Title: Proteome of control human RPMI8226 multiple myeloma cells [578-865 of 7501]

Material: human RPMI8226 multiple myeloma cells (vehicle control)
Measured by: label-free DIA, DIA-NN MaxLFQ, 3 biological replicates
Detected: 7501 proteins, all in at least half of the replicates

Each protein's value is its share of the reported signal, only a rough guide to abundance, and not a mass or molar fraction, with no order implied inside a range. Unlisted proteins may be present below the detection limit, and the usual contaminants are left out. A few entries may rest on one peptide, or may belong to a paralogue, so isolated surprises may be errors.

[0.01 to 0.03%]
ABCE1, ATP-binding cassette sub-family E member 1
ABCF1, ATP-binding cassette sub-family F member 1
ABHD14B, Putative protein-lysine deacylase ABHD14B
ACTL6A, Actin-like protein 6A
ACTN4, Alpha-actinin-4
ACTR2, Actin-related protein 2
ACTR3, Actin-related protein 3
ADAR, Double-stranded RNA-specific adenosine deaminase
ADSS2, Adenylosuccinate synthetase isozyme 2
AIMP1, Aminoacyl tRNA synthase complex-interacting multifunctional protein 1
AIMP2, Aminoacyl tRNA synthase complex-interacting multifunctional protein 2
AIP, AH receptor-interacting protein
ANXA13, Annexin A13
AP2B1, AP-2 complex subunit beta
AP3S1, AP-3 complex subunit sigma-1
APEX1, DNA repair nuclease/redox regulator APEX1
API5, Apoptosis inhibitor 5
APMAP, Adipocyte plasma membrane-associated protein
APOBEC3C, DNA dC->dU-editing enzyme APOBEC-3C
ARCN1, Coatomer subunit delta
ARF4, ADP-ribosylation factor 4
ARHGAP1, Rho GTPase-activating protein 1
ARPC2, Actin-related protein 2/3 complex subunit 2
ARPC4, Actin-related protein 2/3 complex subunit 4
ATAD3A, ATPase family AAA domain-containing protein 3A
ATOX1, Copper transport protein ATOX1
ATP5MK, ATP synthase F(0) complex subunit k, mitochondrial
ATP5PF, ATP synthase peripheral stalk subunit F6, mitochondrial
BAG2, BAG family molecular chaperone regulator 2
BCAT2, Branched-chain-amino-acid aminotransferase, mitochondrial
BLVRA, Biliverdin reductase A
BOP1, Ribosome biogenesis protein BOP1
CAND1, Cullin-associated NEDD8-dissociated protein 1
CBR1, Carbonyl reductase [NADPH] 1
CBR3, Carbonyl reductase [NADPH] 3
CBX5, Chromobox protein homolog 5
CD47, Leukocyte surface antigen CD47
CDC42, Cell division control protein 42 homolog
CDK1, Cyclin-dependent kinase 1
CHCHD2, Coiled-coil-helix-coiled-coil-helix domain-containing protein 2
CLIC4, Chloride intracellular channel protein 4
CLNS1A, Methylosome subunit pICln
CNPY2, Protein canopy homolog 2
COPB2, Coatomer subunit beta'
COPE, Coatomer subunit epsilon
COPG1, Coatomer subunit gamma-1
CORO1C, Coronin-1C
CORO7, Coronin-7
CPNE3, Copine-3
CPT1A, Carnitine O-palmitoyltransferase 1, liver isoform
CSNK2B, Casein kinase II subunit beta
CSRP1, Cysteine and glycine-rich protein 1
CTAG1A, Cancer/testis antigen 1
CTSS, Cathepsin S
CYRIB, CYFIP-related Rac1 interactor B
DDB1, DNA damage-binding protein 1
DDX1, ATP-dependent RNA helicase DDX1
DDX6, Probable ATP-dependent RNA helicase DDX6
DECR1, 2,4-dienoyl-CoA reductase [(3E)-enoyl-CoA-producing], mitochondrial
DEK, Protein DEK
DHX15, ATP-dependent RNA helicase DHX15
DLAT, Dihydrolipoyllysine-residue acetyltransferase component of pyruvate dehydrogenase complex, mitochondrial
DNPH1, 5-hydroxymethyl-dUMP N-hydrolase
DPM1, Dolichol-phosphate mannosyltransferase subunit 1
DPP3, Dipeptidyl peptidase 3
DPY30, Protein dpy-30 homolog
DR1, Protein Dr1
DRAP1, Dr1-associated corepressor
DSTN, Destrin
DYNC1H1, Cytoplasmic dynein 1 heavy chain 1
ECI1, Enoyl-CoA delta isomerase 1, mitochondrial
EDF1, Endothelial differentiation-related factor 1
EFTUD2, 116 kDa U5 small nuclear ribonucleoprotein component
EIF1AX, Eukaryotic translation initiation factor 1A, X-chromosomal
EIF2A, Eukaryotic translation initiation factor 2A
EIF2S1, Eukaryotic translation initiation factor 2 subunit 1
EIF2S3, Eukaryotic translation initiation factor 2 subunit 3
EIF3B, Eukaryotic translation initiation factor 3 subunit B
EIF3D, Eukaryotic translation initiation factor 3 subunit D
EIF3F, Eukaryotic translation initiation factor 3 subunit F
EIF3J, Eukaryotic translation initiation factor 3 subunit J
EIF3K, Eukaryotic translation initiation factor 3 subunit K
EIF3M, Eukaryotic translation initiation factor 3 subunit M
EIF4G1, Eukaryotic translation initiation factor 4 gamma 1
EIF5B, Eukaryotic translation initiation factor 5B
ENSA, Alpha-endosulfine
ERGIC1, Endoplasmic reticulum-Golgi intermediate compartment protein 1
ERO1A, ERO1-like protein alpha
ESYT1, Extended synaptotagmin-1
FAF2, FAS-associated factor 2
FHL1, Four and a half LIM domains protein 1
FKBP5, Peptidyl-prolyl cis-trans isomerase FKBP5
FUBP3, Far upstream element-binding protein 3
FXR1, RNA-binding protein FXR1
G3BP1, Ras GTPase-activating protein-binding protein 1
GAR1, H/ACA ribonucleoprotein complex subunit 1
GET3, ATPase GET3
GFM1, Elongation factor G, mitochondrial
GGT1, Glutathione hydrolase 1 proenzyme
GLOD4, Glyoxalase domain-containing protein 4
GNAI2, Guanine nucleotide-binding protein G(i) subunit alpha-2
GNPDA1, Glucosamine-6-phosphate deaminase 1
GSPT1, Eukaryotic peptide chain release factor GTP-binding subunit ERF3A
GSTO1, Glutathione S-transferase omega-1
GTF2I, General transcription factor II-I
H1-10, Histone H1.10
HCLS1, Hematopoietic lineage cell-specific protein
HEXB, Beta-hexosaminidase subunit beta
HK2, Hexokinase-2
HNRNPH2, Heterogeneous nuclear ribonucleoprotein H2
HNRNPH3, Heterogeneous nuclear ribonucleoprotein H3
HSPBP1, Hsp70-binding protein 1
HSPH1, Heat shock protein 105 kDa
HUWE1, E3 ubiquitin-protein ligase HUWE1
IARS1, Isoleucine--tRNA ligase, cytoplasmic
IARS2, Isoleucine--tRNA ligase, mitochondrial
ICAM3, Intercellular adhesion molecule 3
IDH1, Isocitrate dehydrogenase [NADP] cytoplasmic
IDH3A, Isocitrate dehydrogenase [NAD] subunit alpha, mitochondrial
IGF2BP2, Insulin-like growth factor 2 mRNA-binding protein 2
IMMT, MICOS complex subunit MIC60
IQGAP2, Ras GTPase-activating-like protein IQGAP2
KNTC1, Kinetochore-associated protein 1
KPNA4, Importin subunit alpha-3
KRT18, Keratin, type I cytoskeletal 18
LAP3, Cytosol aminopeptidase
LRRC47, Leucine-rich repeat-containing protein 47
LSM3, U6 snRNA-associated Sm-like protein LSm3
LSM4, U6 snRNA-associated Sm-like protein LSm4
LSS, Lanosterol synthase
LYPLA1, Acyl-protein thioesterase 1
MARCKS, Myristoylated alanine-rich C-kinase substrate
MAT2B, Methionine adenosyltransferase 2 subunit beta
MBNL1, Muscleblind-like protein 1
MCTS1, Malignant T-cell-amplified sequence 1
MIX23, Protein MIX23
MOB1B/MOB1A, MOB kinase activator 1B
MT-ATP8, ATP synthase F(0) complex subunit 8
MTA2, Metastasis-associated protein MTA2
MYG1, MYG1 exonuclease
NAA15, N-alpha-acetyltransferase 15, NatA auxiliary subunit
NAMPT, Nicotinamide phosphoribosyltransferase
NANS, N-acetylneuraminate-9-phosphate synthase
NAP1L4, Nucleosome assembly protein 1-like 4
NAXE, NAD(P)H-hydrate epimerase
NDUFA13, NADH dehydrogenase [ubiquinone] 1 alpha subcomplex subunit 13
NDUFA5, NADH dehydrogenase [ubiquinone] 1 alpha subcomplex subunit 5
NDUFAF2, NADH dehydrogenase [ubiquinone] 1 alpha subcomplex assembly factor 2
NDUFB4, NADH dehydrogenase [ubiquinone] 1 beta subcomplex subunit 4
NDUFS2, NADH dehydrogenase [ubiquinone] iron-sulfur protein 2, mitochondrial
NDUFS3, NADH dehydrogenase [ubiquinone] iron-sulfur protein 3, mitochondrial
NDUFV2, NADH dehydrogenase [ubiquinone] flavoprotein 2, mitochondrial
NEDD8, Ubiquitin-like protein NEDD8
NEK9, Serine/threonine-protein kinase Nek9
NHP2, H/ACA ribonucleoprotein complex subunit 2
NIPSNAP1, Protein NipSnap homolog 1
NNT, NAD(P) transhydrogenase, mitochondrial
NOP56, Nucleolar protein 56
NPEPPS, Puromycin-sensitive aminopeptidase
NSDHL, Sterol-4-alpha-carboxylate 3-dehydrogenase, decarboxylating
NSF, Vesicle-fusing ATPase
NUP210, Nuclear pore membrane glycoprotein 210
NUP93, Nuclear pore complex protein Nup93
OPA1, Dynamin-like GTPase OPA1, mitochondrial
OSTC, Oligosaccharyltransferase complex subunit OSTC
PABPN1, Polyadenylate-binding protein 2
PAFAH1B2, Platelet-activating factor acetylhydrolase IB subunit alpha2
PAK2, Serine/threonine-protein kinase PAK 2
PDCD5, Programmed cell death protein 5
PDCD6, Programmed cell death protein 6
PFDN2, Prefoldin subunit 2
PFDN5, Prefoldin subunit 5
PFDN6, Prefoldin subunit 6
PFKP, ATP-dependent 6-phosphofructokinase, platelet type
PLP2, Proteolipid protein 2
PPID, Peptidyl-prolyl cis-trans isomerase D
PPP1CB, Serine/threonine-protein phosphatase PP1-beta catalytic subunit
PPP1CC, Serine/threonine-protein phosphatase PP1-gamma catalytic subunit
PPP1R14B, Protein phosphatase 1 regulatory subunit 14B
PPP2CA, Serine/threonine-protein phosphatase 2A catalytic subunit alpha isoform
PQBP1, Polyglutamine-binding protein 1
PRKDC, DNA-dependent protein kinase catalytic subunit
PSMB3, Proteasome subunit beta type-3
PSMB6, Proteasome subunit beta type-6
PSMC1, 26S proteasome regulatory subunit 4
PSMC2, 26S proteasome regulatory subunit 7
PSMC4, 26S proteasome regulatory subunit 6B
PSMD1, 26S proteasome non-ATPase regulatory subunit 1
PSMD11, 26S proteasome non-ATPase regulatory subunit 11
PSMD3, 26S proteasome non-ATPase regulatory subunit 3
PSMD4, 26S proteasome non-ATPase regulatory subunit 4
PSMD7, 26S proteasome non-ATPase regulatory subunit 7
PSME3, Proteasome activator complex subunit 3
PSPH, Phosphoserine phosphatase
PTPA, Serine/threonine-protein phosphatase 2A activator
PVALB, Parvalbumin alpha
QARS1, Glutamine--tRNA ligase
RAB10, Ras-related protein Rab-10
RAB6A, Ras-related protein Rab-6A
RAC1, Ras-related C3 botulinum toxin substrate 1
RAD23B, UV excision repair protein RAD23 homolog B
RALA, Ras-related protein Ral-A
RARS1, Arginine--tRNA ligase, cytoplasmic
RBM14, RNA-binding protein 14
RBM33, RNA-binding protein 33
RBM39, RNA-binding protein 39
RCC1, Regulator of chromosome condensation
REEP5, Receptor expression-enhancing protein 5
RNPEP, Aminopeptidase B
RNPS1, RNA-binding protein with serine-rich domain 1
RPA1, Replication protein A 70 kDa DNA-binding subunit
RPA2, Replication protein A 32 kDa subunit
RPA3, Replication protein A 14 kDa subunit
RPL19, Large ribosomal subunit protein eL19
RPL29, Large ribosomal subunit protein eL29
RPL3, Large ribosomal subunit protein uL3
RPL35, Large ribosomal subunit protein uL29
RPL35A, Large ribosomal subunit protein eL33
RPL3L, Ribosomal protein uL3-like
RPRD2, Regulation of nuclear pre-mRNA domain-containing protein 2
RPS20, Small ribosomal subunit protein uS10
RPS27, Small ribosomal subunit protein eS27
SAMHD1, Deoxynucleoside triphosphate triphosphohydrolase SAMHD1
SARS1, Serine--tRNA ligase, cytoplasmic
SEPTIN2, Septin-2
SEPTIN6, Septin-6
SEPTIN7, Septin-7
SF1, Splicing factor 1
SF3A1, Splicing factor 3A subunit 1
SF3A3, Splicing factor 3A subunit 3
SF3B1, Splicing factor 3B subunit 1
SFXN1, Sideroflexin-1
SGTA, Small glutamine-rich tetratricopeptide repeat-containing protein alpha
SH3BGRL3, SH3 domain-binding glutamic acid-rich-like protein 3
SH3GLB2, Endophilin-B2
SLC25A24, Mitochondrial adenyl nucleotide antiporter SLC25A24
SLIRP, SRA stem-loop-interacting RNA-binding protein, mitochondrial
SNRNP40, U5 small nuclear ribonucleoprotein 40 kDa protein
SNRPA1, U2 small nuclear ribonucleoprotein A'
SNRPB, Small nuclear ribonucleoprotein-associated proteins B and B'
SNRPC, U1 small nuclear ribonucleoprotein C
SNRPF, Small nuclear ribonucleoprotein F
SORD, Sorbitol dehydrogenase
SRRM2, Serine/arginine repetitive matrix protein 2
SRSF10, Serine/arginine-rich splicing factor 10
STT3B, Dolichyl-diphosphooligosaccharide--protein glycosyltransferase subunit STT3B
SUPT16H, FACT complex subunit SPT16
SYNGR2, Synaptogyrin-2
SYNM, Synemin
TAPBP, Tapasin
TARS1, Threonine--tRNA ligase 1, cytoplasmic
TBL1XR1, F-box-like/WD repeat-containing protein TBL1XR1
TECR, Very-long-chain enoyl-CoA reductase
TIMM44, Mitochondrial import inner membrane translocase subunit TIM44
TMED10, Transmembrane emp24 domain-containing protein 10
TMEM97, Sigma intracellular receptor 2
TMT1A, Thiol S-methyltransferase TMT1A
TNPO1, Transportin-1
TOMM6, Mitochondrial import receptor subunit TOM6 homolog
TOP2A, DNA topoisomerase 2-alpha
TPD52, Tumor protein D52
TPD52L2, Tumor protein D54
TRA2B, Transformer-2 protein homolog beta
TTLL12, Tubulin--tyrosine ligase-like protein 12
TUBAL3, Tubulin alpha chain-like 3
TWF2, Twinfilin-2
TYMP, Thymidine phosphorylase
UBA5, Ubiquitin-like modifier-activating enzyme 5
UBE2E2, Ubiquitin-conjugating enzyme E2 E2
UBE2K, Ubiquitin-conjugating enzyme E2 K
UBE2V1, Ubiquitin-conjugating enzyme E2 variant 1
UBQLN2, Ubiquilin-2
UBQLN4, Ubiquilin-4
UCHL5, Ubiquitin carboxyl-terminal hydrolase isozyme L5
UFC1, Ubiquitin-fold modifier-conjugating enzyme 1
UFM1, Ubiquitin-fold modifier 1
UQCRB, Cytochrome b-c1 complex subunit 7
UQCRC1, Cytochrome b-c1 complex subunit 1, mitochondrial
UQCRFS1, Cytochrome b-c1 complex subunit Rieske, mitochondrial
USP14, Ubiquitin carboxyl-terminal hydrolase 14
USP5, Ubiquitin carboxyl-terminal hydrolase 5
VAPA, Vesicle-associated membrane protein-associated protein A
VARS1, Valine--tRNA ligase
VPS26A, Vacuolar protein sorting-associated protein 26A
VPS4B, Vacuolar protein sorting-associated protein 4B
YWHAH, 14-3-3 protein eta
ZNF207, BUB3-interacting and GLEBS motif-containing protein ZNF207
ZNF706, Zinc finger protein 706